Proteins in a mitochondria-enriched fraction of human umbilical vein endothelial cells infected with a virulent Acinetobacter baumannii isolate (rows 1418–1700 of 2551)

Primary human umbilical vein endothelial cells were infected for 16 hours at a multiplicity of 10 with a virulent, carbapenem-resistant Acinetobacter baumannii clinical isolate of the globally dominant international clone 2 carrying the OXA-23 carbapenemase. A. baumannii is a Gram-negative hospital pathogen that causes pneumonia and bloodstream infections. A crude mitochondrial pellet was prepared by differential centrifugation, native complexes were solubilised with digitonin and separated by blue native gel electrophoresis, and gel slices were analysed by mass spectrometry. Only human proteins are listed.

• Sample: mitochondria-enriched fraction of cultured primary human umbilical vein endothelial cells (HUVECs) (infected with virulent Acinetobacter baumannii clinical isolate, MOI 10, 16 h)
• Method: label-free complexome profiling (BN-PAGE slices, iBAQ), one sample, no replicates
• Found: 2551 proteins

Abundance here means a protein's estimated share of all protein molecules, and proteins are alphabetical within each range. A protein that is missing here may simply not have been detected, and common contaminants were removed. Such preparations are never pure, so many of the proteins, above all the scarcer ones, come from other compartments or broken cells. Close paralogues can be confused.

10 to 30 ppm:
symbol,accession,known_location
ABCB8,Q9NUT2,mitochondrion
ABCF1,Q8NE71,cytoplasm and nucleus
ABHD14B,Q96IU4,cytoplasm and nucleus
ACADS,P16219,mitochondrion
ACO1,P21399,cytoplasm and cytosol
ACOT1/ACOT2,Q86TX2,cytoplasm and cytosol
ACOT8,O14734,peroxisome
ACSL1,P33121,mitochondrion and peroxisome
ACTL6A,O96019,nucleus
ADAM10,O14672,cell membrane and Golgi
ADRM1,Q16186,cytoplasm and nucleus
AGFG1,P52594,nucleus and cytoplasmic vesicle
AGTRAP,Q6RW13,endoplasmic reticulum and Golgi
AHCYL2,Q96HN2,cytoplasm and microsome
ALDH4A1,P30038,mitochondrion
ANO6,Q4KMQ2,cell membrane
AP1M1,Q9BXS5,Golgi and cytoplasmic vesicle
AP2A1,O95782,cell membrane and membrane
APOO,Q9BUR5,mitochondrion and secreted
ARFIP1,P53367,Golgi
ARL1,P40616,Golgi and membrane
ARL2,P36404,mitochondrion and cytoplasm
ARMCX3,Q9UH62,mitochondrion and cytoplasm
ARPC1A,Q92747,cytoplasm and cytoskeleton
ARSA,P15289,endoplasmic reticulum and lysosome
ASF1A,Q9Y294,nucleus and chromosome
ATP13A1,Q9HD20,endoplasmic reticulum
ATP2B1,P20020,cell membrane and basolateral cell membrane
ATP6AP2,O75787,endoplasmic reticulum and lysosome
ATP6V0A1,Q93050,cytoplasmic vesicle and clathrin-coated vesicle membrane
ATP6V0A2,Q9Y487,cell membrane and endosome membrane
ATP6V1C1,P21283,cytoplasmic vesicle and secretory vesicle
ATP6V1E1,P36543,apical cell membrane and cytoplasmic vesicle
BACC1,Q8IXM2,nucleus
CARS1,P49589,cytoplasm
CCS,O14618,cytoplasm
CD55,P08174,cell membrane and secreted
CIAPIN1,Q6FI81,cytoplasm and nucleus
CLCN7,P51798,lysosome
CLDN5,O00501,cell junction and tight junction
CLPTM1,O96005,membrane
CLPX,O76031,mitochondrion
CMC2,Q9NRP2,mitochondrion
CNPY2,Q9Y2B0,endoplasmic reticulum
COA6,Q5JTJ3,mitochondrion
COASY,Q13057,cytoplasm and mitochondrion
COPB2,P35606,cytoplasm and cytosol
COPS7A,Q9UBW8,cytoplasm and nucleus
CPSF6,Q16630,nucleus and nucleoplasm
CPT2,P23786,mitochondrion
CTBP1,Q13363,cytoplasm and nucleus
CTNNB1,P35222,cytoplasm and nucleus
CWF19L1,Q69YN2,
DCPS,Q96C86,cytoplasm and nucleus
DDX46,Q7L014,nucleus and cajal body
DGUOK,Q16854,mitochondrion
DHODH,Q02127,mitochondrion
DHRS7,Q9Y394,endoplasmic reticulum
DHX30,Q7L2E3,cytoplasm and mitochondrion
DNAJC11,Q9NVH1,mitochondrion
DNAJC7,Q99615,cytoplasm and nucleus
DUSP3,P51452,nucleus and cytoplasm
ECPAS,Q5VYK3,endoplasmic reticulum and endosome
EIF1AX/EIF1AY,P47813,cytoplasm
EIF2B4,Q9UI10,cytoplasm and cytosol
EIF3E,P60228,cytoplasm and nucleus
EIF4G2,P78344,
EIF5B,O60841,cytoplasm
ELOVL1,Q9BW60,endoplasmic reticulum
EML1,O00423,cytoplasm and perinuclear region
ENOPH1,Q9UHY7,cytoplasm and nucleus
EPHX1,P07099,microsome membrane and endoplasmic reticulum
EPRS1,P07814,cytoplasm and cytosol
ERMP1,Q7Z2K6,endoplasmic reticulum
EXOSC2,Q13868,cytoplasm and nucleus
FAM114A2,Q9NRY5,
FAM98A,Q8NCA5,
FARS2,O95363,mitochondrion
FCGRT,P55899,cell membrane and endosome membrane
FHL1,Q13642,cytoplasm and nucleus
FKBP5,Q13451,cytoplasm and nucleus
FN3KRP,Q9HA64,
GAA,P10253,lysosome
GCN1,Q92616,cytoplasm
GDE1,Q9NZC3,cell membrane and cytoplasmic vesicle membrane
GDI1,P31150,cytoplasm and Golgi
GHITM,Q9H3K2,mitochondrion
GLG1,Q92896,Golgi and cytoplasm
GNA11,P29992,cell membrane and cytoplasm
GNAS,Q5JWF2,cell membrane and apical cell membrane
GNL1,P36915,
GORASP2,Q9H8Y8,Golgi and endoplasmic reticulum
GPX8,Q8TED1,membrane
GRB2,P62993,nucleus and cytoplasm
GUK1,Q16774,photoreceptor inner segment and cytoplasm
HAGH,Q16775,mitochondrion and cytoplasm
HAT1,O14929,nucleus and mitochondrion
HDGF,P51858,nucleus and cytoplasm
HEXB,P07686,lysosome and cytoplasmic vesicle
HGSNAT,Q68CP4,lysosome
HPRT1,P00492,cytoplasm
HYI,Q5T013,
ICMT,O60725,endoplasmic reticulum
IDH3B,O43837,mitochondrion
IDI1,Q13907,peroxisome
IGF2BP1,Q9NZI8,nucleus and cytoplasm
ILVBL,A1L0T0,endoplasmic reticulum
IMMT,Q16891,mitochondrion
ISCU,Q9H1K1,mitochondrion and cytoplasm
ISYNA1,Q9NPH2,cytoplasm
ITPA,Q9BY32,cytoplasm
KDELR2,P33947,endoplasmic reticulum and Golgi
KLC1,Q07866,cell projection and growth cone
KPNA2,P52292,cytoplasm and nucleus
KRAS,P01116,cell membrane and endomembrane system
LBR,Q14739,nucleus and endoplasmic reticulum
LCLAT1,Q6UWP7,endoplasmic reticulum
LIMA1,Q9UHB6,cytoplasm and cell junction
LUC7L,Q9NQ29,
LYAR,Q9NX58,nucleus and nucleolus
LYPLA2,O95372,cytoplasm
LYZ,P61626,secreted
MAPK3,P27361,cytoplasm and nucleus
MCAT,Q8IVS2,mitochondrion
MCM7,P33993,nucleus and chromosome
MCRIP1,C9JLW8,nucleus and cytoplasm
MCU,Q8NE86,mitochondrion
MINPP1,Q9UNW1,endoplasmic reticulum and secreted
MLEC,Q14165,endoplasmic reticulum
MMAB,Q96EY8,mitochondrion
MMGT1,Q8N4V1,endoplasmic reticulum and Golgi
MMP14,P50281,cell membrane and melanosome
MMUT,P22033,mitochondrion and cytoplasm
MOGS,Q13724,endoplasmic reticulum
MPV17,P39210,mitochondrion
MRI1,Q9BV20,nucleus and cytoplasm
MRPL2,Q5T653,mitochondrion
MRPL24,Q96A35,mitochondrion
MRPL34,Q9BQ48,mitochondrion
MRPL38,Q96DV4,mitochondrion
MRPL4,Q9BYD3,mitochondrion
MRPL44,Q9H9J2,mitochondrion
MRPL54,Q6P161,mitochondrion
MRPL57,Q9BQC6,mitochondrion
MRPL58,Q14197,mitochondrion
MRPS14,O60783,mitochondrion
MRPS2,Q9Y399,mitochondrion
MRPS25,P82663,mitochondrion
MRPS35,P82673,mitochondrion
MRPS5,P82675,mitochondrion
MRPS7,Q9Y2R9,mitochondrion
MRRF,Q96E11,mitochondrion
MT-ND4,P03905,mitochondrion
MTMR6,Q9Y217,cytoplasm and endoplasmic reticulum
MVP,Q14764,cytoplasm and nucleus
NAGK,Q9UJ70,
NAPRT,Q6XQN6,cytoplasm and cytosol
NDRG3,Q9UGV2,
NDUFA3,O95167,mitochondrion
NDUFA9,Q16795,mitochondrion
NDUFAF1,Q9Y375,mitochondrion
NDUFAF3,Q9BU61,nucleus and mitochondrion
NDUFB10,O96000,mitochondrion
NDUFS3,O75489,mitochondrion
NDUFS4,O43181,mitochondrion
NDUFV1,P49821,mitochondrion
NIPSNAP2,O75323,mitochondrion
NOS3,P29474,cell membrane and membrane
NUDCD1,Q96RS6,cytoplasm and nucleus
NUDT2,P50583,
OVCA2,Q8WZ82,
PAPSS1,O43252,
PCK2,Q16822,mitochondrion
PDP1,Q9P0J1,mitochondrion
PDXK,O00764,cytoplasm and cytosol
PEX14,O75381,peroxisome
PFDN6,O15212,
PGP,A6NDG6,
PLEC,Q15149,cytoplasm and cytoskeleton
POR,P16435,endoplasmic reticulum
PPP5C,P53041,nucleus and cytoplasm
PRKACB,P22694,cytoplasm and cell membrane
PRKDC,P78527,nucleus and nucleolus
PRPF19,Q9UMS4,nucleus and nucleoplasm
PRPSAP2,O60256,
PRR14L,Q5THK1,
PSMC3,P17980,cytoplasm and nucleus
PSMC5,P62195,cytoplasm and nucleus
PSMC6,P62333,cytoplasm and nucleus
PSMD12,O00232,
PSMD13,Q9UNM6,
PSMD3,O43242,
PSMD8,P48556,
PTCD3,Q96EY7,mitochondrion
PTDSS1,P48651,endoplasmic reticulum
PTGFRN,Q9P2B2,endoplasmic reticulum and Golgi
PTGS2,P35354,microsome membrane and endoplasmic reticulum
PTPA,Q15257,cytoplasm and nucleus
PUS7,Q96PZ0,nucleus
PYGB,P11216,
QTRT1,Q9BXR0,cytoplasm and mitochondrion
RAB12,Q6IQ22,recycling endosome membrane and lysosome
RAB13,P51153,cell membrane and cytoplasmic vesicle membrane
RAB33B/RAB33A,Q9H082,Golgi and preautophagosomal structure membrane
RAB3GAP2,Q9H2M9,cytoplasm and endoplasmic reticulum
RAB4A,P20338,membrane and cytoplasm
RABIF,P47224,
RANGAP1,P46060,cytoplasm and nucleus
RAP1A,P62834,cell membrane and cytoplasm
RAP2C,Q9Y3L5,cytoplasm and recycling endosome membrane
RASIP1,Q5U651,cytoplasm and perinuclear region
RBM14,Q96PK6,nucleus and nucleolus
RBM3,P98179,nucleus and cytoplasm
RHOT1,Q8IXI2,mitochondrion
RMDN3,Q96TC7,mitochondrion and cytoplasm
RRAGC/RRAGD,Q9HB90,cytoplasm and nucleus
RRM2,P31350,cytoplasm and nucleus
S100A9,P06702,secreted and cytoplasm
SARS1,P49591,cytoplasm and nucleus
SCARB2,Q14108,lysosome
SCO2,O43819,mitochondrion
SCPEP1,Q9HB40,secreted
SDHAF2,Q9NX18,mitochondrion
SDHB,P21912,mitochondrion
SEC24D,O94855,cytoplasmic vesicle and copii-coated vesicle membrane
SELENOH,Q8IZQ5,
SEPTIN7,Q16181,cytoplasm and chromosome
SETD7,Q8WTS6,nucleus and chromosome
SF1,Q15637,nucleus
SF3A1,Q15459,nucleus
SF3A3,Q12874,nucleus
SH3BGRL,O75368,cytoplasm and cytosol
SLC25A33/SLC25A36,Q9BSK2,mitochondrion
SLC25A4,P12235,mitochondrion and membrane
SLC30A1,Q9Y6M5,cell membrane and basolateral cell membrane
SLC33A1,O00400,endoplasmic reticulum
SLC35B2,Q8TB61,Golgi
SLC39A14,Q15043,cell membrane and apical cell membrane
SLC41A3,Q96GZ6,mitochondrion
SLC7A1,P30825,cell membrane
SLC7A5,Q01650,apical cell membrane and cell membrane
SNRPA,P09012,nucleus
SNRPA1,P09661,nucleus
SNX2,O60749,early endosome membrane and cell projection
SPG21,Q9NZD8,cytoplasm and cytosol
SPRYD7,Q5W111,
SRP68,Q9UHB9,cytoplasm and nucleus
SRRM2,Q9UQ35,nucleus
SRSF1,Q07955,cytoplasm and nucleus
STAT3,A0A7I2V395,
STK24,Q9Y6E0,cytoplasm and nucleus
SUOX,P51687,mitochondrion
TAP2,Q03519,endoplasmic reticulum
TCAF2,A6NFQ2,cell membrane
TEX264,Q9Y6I9,endoplasmic reticulum and cytoplasmic vesicle
THOP1,P52888,cytoplasm
TIMM22,Q9Y584,mitochondrion
TIMM23,O14925,mitochondrion
TIMM29,Q9BSF4,mitochondrion
TMBIM6,P55061,endoplasmic reticulum
TMEM11,P17152,mitochondrion
TMEM214,Q6NUQ4,endoplasmic reticulum
TMEM30A,Q9NV96,membrane and cell membrane
TOMM6,Q96B49,mitochondrion
TOR1A,O14656,endoplasmic reticulum and nucleus
TRIM23,P36406,cytoplasm and endomembrane system
TRMT1,Q9NXH9,mitochondrion and nucleus
TSNAX,Q99598,cytoplasm and perinuclear region
TXN2,Q99757,mitochondrion
TYMS,P04818,nucleus and cytoplasm
UBAP2L,Q14157,nucleus and chromosome
UBQLN1,Q9UMX0,cytoplasm and nucleus
UCHL3,P15374,cytoplasm
UFD1,Q92890,nucleus and cytoplasm
UFSP2,Q9NUQ7,endoplasmic reticulum and cytoplasm
UMPS,P11172,
UQCRB,P14927,mitochondrion
VBP1,P61758,cytoplasm and nucleus
VCAM1,P19320,cell membrane and secreted
VPS26A,O75436,cytoplasm and endosome membrane
WDR77,Q9BQA1,nucleus and cytoplasm
WLS,Q5T9L3,Golgi and cytoplasmic vesicle membrane
YME1L1,Q96TA2,mitochondrion